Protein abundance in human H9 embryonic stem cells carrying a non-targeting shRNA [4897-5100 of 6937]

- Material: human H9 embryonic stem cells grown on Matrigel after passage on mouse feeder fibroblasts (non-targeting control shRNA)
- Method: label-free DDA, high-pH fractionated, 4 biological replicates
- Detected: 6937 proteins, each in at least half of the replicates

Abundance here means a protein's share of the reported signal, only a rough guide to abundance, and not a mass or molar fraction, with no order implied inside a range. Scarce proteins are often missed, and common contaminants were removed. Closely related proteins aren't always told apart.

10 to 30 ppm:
gene,protein
ABRACL,Costars family protein ABRACL
ACP6,Lysophosphatidic acid phosphatase type 6
ACVR1,Activin receptor type-1
Akt1,RAC-alpha serine/threonine-protein kinase
ALAS1,"5-aminolevulinate synthase, non-specific, mitochondrial"
ALG12,"Dol-P-Man:Man(7)GlcNAc(2)-PP-Dol alpha-1,6-mannosyltransferase"
ATP13A3,Polyamine-transporting ATPase 13A3
BBX,HMG box transcription factor BBX
BMP2K,BMP-2-inducible protein kinase
BRMS1L,Breast cancer metastasis-suppressor 1-like protein
CASC3,Protein CASC3
CCDC51,Mitochondrial potassium channel
CD99,CD99 antigen
CEP170B,Centrosomal protein of 170 kDa protein B
CIAO1,Probable cytosolic iron-sulfur protein assembly protein CIAO1
EEF1AKMT4/EEF1AKMT4-ECE2,EEF1A lysine methyltransferase 4
ELP6,Elongator complex protein 6
EMB,Embigin
EMC10,ER membrane protein complex subunit 10
HIRIP3,HIRA-interacting protein 3
HOOK2,Protein Hook homolog 2
HSF1,Heat shock factor protein 1
ICE1,Little elongation complex subunit 1
JPH1,Junctophilin-1
KCTD14,BTB/POZ domain-containing protein KCTD14
KIF3A,Kinesin-like protein KIF3A
MCM10,Protein MCM10 homolog
MKRN2,E3 ubiquitin-protein ligase makorin-2
MRI1,Methylthioribose-1-phosphate isomerase
NCOA2,Nuclear receptor coactivator 2
OSBPL10,Oxysterol-binding protein-related protein 10
PAXX,Protein PAXX
PCDH11X,Protocadherin-11 X-linked
PDCD2L,Programmed cell death protein 2-like
PDPN,Podoplanin
PEX13,Peroxisomal membrane protein PEX13
PIBF1,Progesterone-induced-blocking factor 1
PPP4R3B,Serine/threonine-protein phosphatase 4 regulatory subunit 3B
RAF1,RAF proto-oncogene serine/threonine-protein kinase
RAPGEF6,Rap guanine nucleotide exchange factor 6
SUPT3H,Transcription initiation protein SPT3 homolog
TBC1D13,TBC1 domain family member 13
TBC1D4,TBC1 domain family member 4
TCF12,Transcription factor 12
TEX264,Testis-expressed protein 264
Trim27,Zinc finger protein RFP
TRIO,Triple functional domain protein
TRIT1,tRNA dimethylallyltransferase
TRPC4AP,Short transient receptor potential channel 4-associated protein
TUBB8/TUBB8B,Tubulin beta-8 chain
UBP1,Upstream-binding protein 1
UPF2,Regulator of nonsense transcripts 2
WAC,WW domain-containing adapter protein with coiled-coil
WDR70,WD repeat-containing protein 70
ZIC5,Zinc finger protein ZIC 5
ZNF608,Zinc finger protein 608

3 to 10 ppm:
symbol,name
APIP,Methylthioribulose-1-phosphate dehydratase
ARAF,Serine/threonine-protein kinase A-Raf
ARHGAP32,Rho GTPase-activating protein 32
ARL6IP6,ADP-ribosylation factor-like protein 6-interacting protein 6
BAK1,Bcl-2 homologous antagonist/killer
Bcl2l1,Bcl-2-like protein 1
BCL2L12,Bcl-2-like protein 12
BNIP1,Vesicle transport protein SEC20
BORCS6,BLOC-1-related complex subunit 6
CACHD1,VWFA and cache domain-containing protein 1
CASTOR2,Cytosolic arginine sensor for mTORC1 subunit 2
CCNY,Cyclin-Y
CDC25C,M-phase inducer phosphatase 3
CDCP1,CUB domain-containing protein 1
CDK18,Cyclin-dependent kinase 18
CEP85,Centrosomal protein of 85 kDa
CFL2,Cofilin-2
CHCHD6,MICOS complex subunit MIC25
CHKA,Choline kinase alpha
CHUK,Inhibitor of nuclear factor kappa-B kinase subunit alpha
Cks2,Cyclin-dependent kinases regulatory subunit 2
CLDND1,Claudin domain-containing protein 1
CMTM6,CKLF-like MARVEL transmembrane domain-containing protein 6
Ctsz,Cathepsin Z
CTU1,Cytoplasmic tRNA 2-thiolation protein 1
DCLK1,Serine/threonine-protein kinase DCLK1
DEF6,Differentially expressed in FDCP 6 homolog
DNTTIP1,Deoxynucleotidyltransferase terminal-interacting protein 1
DUSP12,Dual specificity protein phosphatase 12
EDEM3,ER degradation-enhancing alpha-mannosidase-like protein 3
EFR3A,Protein EFR3 homolog A
EPB41L4B,Band 4.1-like protein 4B
ERVH48-1,Suppressyn
EXOC2,Exocyst complex component 2
FAM241B,Protein FAM241B
FAM8A1,Protein FAM8A1
FHIP2A,FHF complex subunit HOOK interacting protein 2A
FNDC3A,Fibronectin type-III domain-containing protein 3A
FNDC3B,Fibronectin type III domain-containing protein 3B
FRMD8,FERM domain-containing protein 8
Galnt17,Polypeptide N-acetylgalactosaminyltransferase 17
GATD1,Glutamine amidotransferase-like class 1 domain-containing protein 1
GCLM,Glutamate--cysteine ligase regulatory subunit
GEMIN2,Gem-associated protein 2
GLRX,Glutaredoxin-1
GORASP1,Golgi reassembly-stacking protein 1
GPC6,Glypican-6
GSTZ1,Maleylacetoacetate isomerase
HAUS3,HAUS augmin-like complex subunit 3
HAUS8,HAUS augmin-like complex subunit 8
HEPH,Hephaestin
HNRNPH2,Heterogeneous nuclear ribonucleoprotein H2
Hs2st1,Heparan sulfate 2-O-sulfotransferase 1
IER3IP1,Immediate early response 3-interacting protein 1
INAVA,Innate immunity activator protein
ITM2A,Integral membrane protein 2A
ITPRIP,"Inositol 1,4,5-trisphosphate receptor-interacting protein"
JAGN1,Protein jagunal homolog 1
JMJD8,JmjC domain-containing protein 8
KATNBL1,KATNB1-like protein 1
KCT2,Keratinocyte-associated transmembrane protein 2
LACTB,"Serine beta-lactamase-like protein LACTB, mitochondrial"
LHPP,Phospholysine phosphohistidine inorganic pyrophosphate phosphatase
LIMD2,LIM domain-containing protein 2
LIN7A,Protein lin-7 homolog A
LNPK,Endoplasmic reticulum junction formation protein lunapark
LRP6,Low-density lipoprotein receptor-related protein 6
LRRC57,Leucine-rich repeat-containing protein 57
MAPK3,Mitogen-activated protein kinase 3
Med18,Mediator of RNA polymerase II transcription subunit 18
METTL5,rRNA N(6)-adenosine-methyltransferase METTL5
METTL8,"tRNA N(3)-cytidine methyltransferase METTL8, mitochondrial"
MIDEAS,Mitotic deacetylase-associated SANT domain protein
MIEN1,Migration and invasion enhancer 1
MRGBP,MRG/MORF4L-binding protein
MRPL35,Large ribosomal subunit protein bL35m
MYH14,Myosin-14
Naa20,N-alpha-acetyltransferase 20
NCOA4,Nuclear receptor coactivator 4
NDUFS6,"NADH dehydrogenase [ubiquinone] iron-sulfur protein 6, mitochondrial"
NRK,Nik-related protein kinase
NUBP1,Cytosolic Fe-S cluster assembly factor NUBP1
Nudt4,Diphosphoinositol polyphosphate phosphohydrolase 2
OFD1,Centriole and centriolar satellite protein OFD1
OLFM2,Noelin-2
ORC6,Origin recognition complex subunit 6
PAGR1,PAXIP1-associated glutamate-rich protein 1
PEX5,Peroxisomal targeting signal 1 receptor
PFKFB2,"6-phosphofructo-2-kinase/fructose-2,6-bisphosphatase 2"
PKN3,Serine/threonine-protein kinase N3
PLGRKT,Plasminogen receptor (KT)
PLIN2,Perilipin-2
POFUT2,GDP-fucose protein O-fucosyltransferase 2
POGLUT3,Protein O-glucosyltransferase 3
Polr2d,DNA-directed RNA polymerase II subunit RPB4
PPFIBP2,Liprin-beta-2
PSMC3IP,Homologous-pairing protein 2 homolog
PTPN14,Tyrosine-protein phosphatase non-receptor type 14
PTPN9,Tyrosine-protein phosphatase non-receptor type 9
PTPRK,Receptor-type tyrosine-protein phosphatase kappa
PYCARD,Apoptosis-associated speck-like protein containing a CARD
RABIF,Guanine nucleotide exchange factor MSS4
RALGAPA1,Ral GTPase-activating protein subunit alpha-1
RAPGEF1,Rap guanine nucleotide exchange factor 1
RAPH1,Ras-associated and pleckstrin homology domains-containing protein 1
RBFA,"Putative ribosome-binding factor A, mitochondrial"
RFX3,Transcription factor RFX3
RIOX2,Ribosomal oxygenase 2
RNF114,E3 ubiquitin-protein ligase RNF114
RNF167,E3 ubiquitin-protein ligase RNF167
RSBN1L,Lysine-specific demethylase RSBN1L
RSL24D1,Probable ribosome biogenesis protein RLP24
RTN4IP1,"NAD(P)H oxidoreductase RTN4IP1, mitochondrial"
SIX3/SIX6,Homeobox protein SIX3
SLC25A17,Peroxisomal membrane protein PMP34
SLC25A20,Mitochondrial carnitine/acylcarnitine carrier protein
SLC7A2,Cationic amino acid transporter 2
SLFN13,Schlafen family member 13
SNTB1,Beta-1-syntrophin
SNX4,Sorting nexin-4
SPARC,SPARC
ST6GAL1,"Beta-galactoside alpha-2,6-sialyltransferase 1"
SURF2,Surfeit locus protein 2
SUV39H1,Histone-lysine N-methyltransferase SUV39H1
Syvn1,E3 ubiquitin-protein ligase synoviolin
TACC1,Transforming acidic coiled-coil-containing protein 1
TANGO6,Transport and Golgi organization protein 6 homolog
TAOK3,Serine/threonine-protein kinase TAO3
Tmed4,Transmembrane emp24 domain-containing protein 4
TMPPE,Transmembrane protein with metallophosphoesterase domain
TRAPPC9,Trafficking protein particle complex subunit 9
TRERF1,Transcriptional-regulating factor 1
TRMT61B,"tRNA (adenine(58)-N(1))-methyltransferase, mitochondrial"
TUBA1A/TUBA3D/TUBA3C/…,Tubulin alpha-1A chain
Tubb4a,Tubulin beta-4A chain
UBR2,E3 ubiquitin-protein ligase UBR2
UQCC2,Ubiquinol-cytochrome c reductase complex assembly factor 2
USP34,Ubiquitin carboxyl-terminal hydrolase 34
WASF1,Actin-binding protein WASF1
YBX2,Y-box-binding protein 2
ZBED5,Zinc finger BED domain-containing protein 5
ZBTB17,Zinc finger and BTB domain-containing protein 17
ZCRB1,Zinc finger CCHC-type and RNA-binding motif-containing protein 1
ZNF268,Zinc finger protein 268
ZNF668,Zinc finger protein 668
ZNF8,Zinc finger protein 8
ZNF90,Zinc finger protein 90
ZNHIT6,Box C/D snoRNA protein 1